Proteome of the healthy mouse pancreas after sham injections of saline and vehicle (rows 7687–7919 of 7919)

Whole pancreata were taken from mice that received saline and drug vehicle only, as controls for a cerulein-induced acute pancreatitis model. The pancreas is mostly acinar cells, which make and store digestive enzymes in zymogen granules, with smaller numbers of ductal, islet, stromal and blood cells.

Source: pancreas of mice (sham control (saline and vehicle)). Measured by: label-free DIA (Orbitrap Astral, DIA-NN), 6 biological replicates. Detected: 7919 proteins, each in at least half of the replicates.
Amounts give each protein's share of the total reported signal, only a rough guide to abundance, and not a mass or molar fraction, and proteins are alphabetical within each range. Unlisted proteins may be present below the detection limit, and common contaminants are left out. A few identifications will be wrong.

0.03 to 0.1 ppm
Actr6 (Actin-related protein 6); Acvrl1 (Activin receptor type-1-like); Aen (Apoptosis-enhancing nuclease); Aff1 (AF4/FMR2 family member 1); Aggf1 (Angiogenic factor with G patch and FHA domains 1); Ahr (Aryl hydrocarbon receptor); Alox12 (Polyunsaturated fatty acid lipoxygenase ALOX12); Anapc10 (Anaphase-promoting complex subunit 10); Arap3 (Arf-GAP with Rho-GAP domain, ANK repeat and PH domain-containing protein 3); Arhgap8 (Rho GTPase-activating protein 8); Atrn (Attractin); Avil (Advillin); Bcl7b (B-cell CLL/lymphoma 7 protein family member B); Bmpr1a (Bone morphogenetic protein receptor type-1A); Cadps (Calcium-dependent secretion activator 1).
Casz1 (Zinc finger protein castor homolog 1); Cbx4 (E3 SUMO-protein ligase CBX4); Ccdc174 (Coiled-coil domain-containing protein 174); Celsr1 (Cadherin EGF LAG seven-pass G-type receptor 1); Cgref1 (Cell growth regulator with EF hand domain protein 1); Cks1b (Cyclin-dependent kinases regulatory subunit 1); Coa5 (Cytochrome c oxidase assembly factor 5); Coro2b (Coronin-2B); Crebbp (Histone lysine acetyltransferase CREBBP); Cuedc1 (CUE domain-containing protein 1); Dcdc2 (Doublecortin domain-containing protein 2); Ddhd1 (Phospholipase DDHD1); Dusp11 (RNA/RNP complex-1-interacting phosphatase); Eaf1 (ELL-associated factor 1); Efemp2 (EGF-containing fibulin-like extracellular matrix protein 2).
Entpd3 (Ectonucleoside triphosphate diphosphohydrolase 3); Epha7 (Ephrin type-A receptor 7); Ephb3 (Ephrin type-B receptor 3); Espn (Espin); Evpl (Envoplakin); Extl2 (Exostosin-like 2); Ezh2 (Histone-lysine N-methyltransferase EZH2); Fnip1 (Folliculin-interacting protein 1); Gas1 (Growth arrest-specific protein 1); Ggnbp2 (Gametogenetin-binding protein 2); Gtpbp10 (GTP-binding protein 10); Hace1 (E3 ubiquitin-protein ligase HACE1); Hacl1 (2-hydroxyacyl-CoA lyase 1); Hpgd (15-hydroxyprostaglandin dehydrogenase [NAD(+)]); Ift172 (Intraflagellar transport protein 172 homolog).
Ighv5-16 (Immunoglobulin heavy variable 5-16); Igsf11 (Immunoglobulin superfamily member 11); Impact (Protein IMPACT); Ing3 (Inhibitor of growth protein 3); Ing4 (Inhibitor of growth protein 4); Iqsec2 (IQ motif and SEC7 domain-containing protein 2); Jak2 (Tyrosine-protein kinase JAK2); Ksr1 (Kinase suppressor of Ras 1); Lto1 (Protein LTO1 homolog); Manea (Glycoprotein endo-alpha-1,2-mannosidase); Map3k1 (Mitogen-activated protein kinase kinase kinase 1); Map3k11 (Mitogen-activated protein kinase kinase kinase 11); Marf1 (Meiosis regulator and mRNA stability factor 1); Mbtd1 (MBT domain-containing protein 1); Med19 (Mediator of RNA polymerase II transcription subunit 19).
Misp (Mitotic interactor and substrate of PLK1); Mob3a (MOB kinase activator 3A); Mpzl2 (Myelin protein zero-like protein 2); Mrtfa (Myocardin-related transcription factor A); N4bp1 (NEDD4-binding protein 1); Ncoa3 (Nuclear receptor coactivator 3); Nfrkb (Nuclear factor related to kappa-B-binding protein); Ofd1 (Centriole and centriolar satellite protein OFD1); Osbpl7 (Oxysterol-binding protein); P3h3 (Prolyl 3-hydroxylase 3); P3h4 (Endoplasmic reticulum protein SC65); Pgcka1 (PDCD10 and GCKIII kinases-associated protein 1); Pias4 (E3 SUMO-protein ligase PIAS4); Pnp2 (Purine nucleoside phosphorylase); Poc5 (Centrosomal protein POC5).
Podn (Podocan); Prss23 (Serine protease 23); Prune2 (Protein prune homolog 2); Q80X32 (UPF0461 protein C5orf24 homolog); Qprt (Nicotinate-nucleotide pyrophosphorylase [carboxylating]); Rab11fip4 (Rab11 family-interacting protein 4); Rapgef6 (Rap guanine nucleotide exchange factor (GEF) 6); Rasal2 (RAS protein activator like 2); Rasgrp2 (RAS guanyl-releasing protein 2); Rbm38 (RNA-binding protein 38); Rfxap (Regulatory factor X-associated protein); Rlim (E3 ubiquitin-protein ligase RLIM); Robo4 (Roundabout homolog 4); Rrm2b (Ribonucleoside-diphosphate reductase subunit M2 B); Rwdd2a (RWD domain-containing protein 2A).
Shb (SH2 domain-containing adapter protein B); Shfl (Shiftless antiviral inhibitor of ribosomal frameshifting protein homolog); Slc25a26 (Mitochondrial S-adenosylmethionine carrier protein); Slc38a1 (Sodium-coupled neutral amino acid symporter 1); Smc6 (Structural maintenance of chromosomes protein 6); Snrnp35 (U11/U12 small nuclear ribonucleoprotein 35 kDa protein); St3gal4 (CMP-N-acetylneuraminate-beta-galactosamide-alpha-2,3-sialyltransferase 4); Syde1 (Rho GTPase-activating protein SYDE1); Tab3 (TGF-beta-activated kinase 1 and MAP3K7-binding protein 3); Taf11 (Transcription initiation factor TFIID subunit 11); Taf8 (Transcription initiation factor TFIID subunit 8); Tfdp1 (Transcription factor Dp-1); Tm2d2 (TM2 domain-containing protein 2); Tmco4 (Transmembrane and coiled-coil domain-containing protein 4); Tmed8 (Protein TMED8).
Tmem134 (Transmembrane protein 134); Tmtc2 (Protein O-mannosyl-transferase TMTC2); Tnfaip2 (Tumor necrosis factor alpha-induced protein 2); Triap1 (TP53-regulated inhibitor of apoptosis 1); Ttc32 (Tetratricopeptide repeat protein 32); Ttf1 (Transcription termination factor 1); Tulp3 (Tubby-related protein 3); Tut4 (Terminal uridylyltransferase 4); Ubn2 (Ubinuclein-2); Wdr83 (WD repeat domain-containing protein 83); Xbp1 (X-box-binding protein 1); Yae1d1 (Yae1 domain containing 1); Ydjc (Carbohydrate deacetylase); Zbtb21 (Zinc finger and BTB domain containing 21); Zeb2 (Zinc finger E-box-binding homeobox 2).
Zfp933 (Zinc finger protein 933); Znf131 (Zinc finger protein 131); Znf219 (Zinc finger protein 219); Znf668 (Zinc finger protein 668).

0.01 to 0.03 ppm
Abcc8 (ATP-binding cassette sub-family C member 8); Adat1 (tRNA-specific adenosine deaminase 1); Aif1l (Allograft inflammatory factor 1-like); Arid5b (AT-rich interactive domain-containing protein 5B); Arv1 (Protein ARV1); Banp (Protein BANP); Brd9 (Bromodomain-containing protein 9); Cand2 (Cullin-associated NEDD8-dissociated protein 2); Casp12 (Caspase-12); Cdk5rap2 (CDK5 regulatory subunit-associated protein 2); Cep44 (Centrosomal protein of 44 kDa); Dapk1 (Death-associated protein kinase 1); Depdc5 (GATOR1 complex protein DEPDC5); Dgcr6 (Protein DGCR6).
Dio1 (Type I iodothyronine deiodinase); Eci3 (Enoyl-CoA delta isomerase 3, peroxisomal); Elf2 (ETS-related transcription factor Elf-2); Emsy (BRCA2-interacting transcriptional repressor EMSY); Erf (ETS domain-containing transcription factor ERF); Esrra (Steroid hormone receptor ERR1); Fam193b (Protein FAM193B); Fbxl8 (F-box/LRR-repeat protein 8); Fbxo28 (F-box only protein 28); Fgd2 (FYVE, RhoGEF and PH domain-containing protein 2); Gdf10 (Growth/differentiation factor 10); Gng10 (Guanine nucleotide-binding protein G(I)/G(S)/G(O) subunit gamma-10); Gpbp1l1 (Vasculin-like protein 1); Gpn2 (GPN-loop GTPase 2).
Grhl2 (Grainyhead-like protein 2 homolog); Gtf2h3 (General transcription factor IIH subunit 3); Haus4 (HAUS augmin-like complex subunit 4); Hfe (Hereditary hemochromatosis protein homolog); Ifi27l2b (Interferon alpha-inducible protein 27-like protein 2B); Ift70b (Intraflagellar transport protein 70B); Itgb1bp1 (Integrin beta-1-binding protein 1); Kansl1 (KAT8 regulatory NSL complex subunit 1); Kat6a (Histone acetyltransferase KAT6A); Klhl26 (Kelch-like protein 26); Kmt2b (Histone-lysine N-methyltransferase 2B); Leng1 (Leukocyte receptor cluster member 1 homolog); Lpin2 (Phosphatidate phosphatase LPIN2); Mblac1 (Metallo-beta-lactamase domain-containing protein 1).
Med13 (Mediator of RNA polymerase II transcription subunit 13); Mpnd (MPN domain-containing protein); Msl2 (E3 ubiquitin-protein ligase MSL2); Nek1 (Serine/threonine-protein kinase Nek1); Nfatc3 (Nuclear factor of activated T-cells, cytoplasmic 3); Nrde2 (Nuclear exosome regulator NRDE2); Pabpc4l (Polyadenylate-binding protein 5); Paxip1 (PAX-interacting protein 1); Pcsk1n (ProSAAS); Pde5a (cGMP-specific 3',5'-cyclic phosphodiesterase); Phf1 (PHD finger protein 1); Plxnb1 (Plexin-B1); Prdm10 (PR domain zinc finger protein 10); Ptov1 (Prostate tumor-overexpressed gene 1 protein homolog).
R3hdm2 (R3H domain-containing protein 2); Rai1 (Retinoic acid-induced protein 1); Ranbp3l (Ran-binding protein 3-like); Rassf8 (Ras association domain-containing protein 8); Rbmx2 (RNA-binding motif protein, X-linked 2); Rrn3 (RNA polymerase I-specific transcription initiation factor RRN3); Rtn4rl2 (Reticulon-4 receptor-like 2); Sec61a2 (Protein transport protein Sec61 subunit alpha isoform 2); Slc23a2 (Solute carrier family 23 member 2); Socs6 (Suppressor of cytokine signaling 6); Sp2 (Transcription factor Sp2); Spata2 (Spermatogenesis-associated protein 2); Srgap3 (SLIT-ROBO Rho GTPase-activating protein 3); Ssx2ip (Afadin- and alpha-actinin-binding protein).
Supt7l (STAGA complex 65 subunit gamma); Syn3 (Synapsin-3); Sypl2 (Synaptophysin-like protein 2); Tada2b (Transcriptional adapter); Taf3 (Transcription initiation factor TFIID subunit 3); Tbpl1 (TATA box-binding protein-like 1); Tek (Angiopoietin-1 receptor); Thap12 (52 kDa repressor of the inhibitor of the protein kinase); Tmc6 (Transmembrane channel-like protein 6); Tmem176a (Transmembrane protein 176A); Tprn (Taperin); Unkl (Putative E3 ubiquitin-protein ligase UNKL); Usp32 (Ubiquitin carboxyl-terminal hydrolase 32); Vasn (Vasorin).
Xpnpep2 (Xaa-Pro aminopeptidase 2); Yeats2 (YEATS domain-containing protein 2); Zfyve9 (Zinc finger FYVE domain-containing protein); Znf280d (Zinc finger protein 280D); Znf609 (Zinc finger protein 609); Znf652 (Zinc finger protein 652).

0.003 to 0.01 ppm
Abl1 (Tyrosine-protein kinase ABL1); Ahdc1 (Transcription factor Gibbin); Akap11 (A kinase anchor protein 11); Amotl2 (Angiomotin-like protein 2); Arhgef10 (Rho guanine nucleotide exchange factor 10); Cabin1 (Calcineurin-binding protein cabin-1); Cluap1 (Clusterin-associated protein 1); Depdc7 (DEP domain-containing protein 7).
Fhl5 (Four and a half LIM domains protein 5); Gabra4 (Gamma-aminobutyric acid receptor subunit alpha-4); Il17ra (Interleukin-17 receptor A); Iqce (IQ domain-containing protein E); Jade1 (Protein Jade-1); Klk1b16 (Kallikrein 1-related peptidase b16); Lcmt2 (tRNA wybutosine-synthesizing protein 4); Sike1 (Suppressor of IKBKE 1).
Tysnd1 (Peroxisomal leader peptide-processing protease); Ube2s (Ubiquitin-conjugating enzyme E2 S); Zfp644 (Zinc finger protein 644).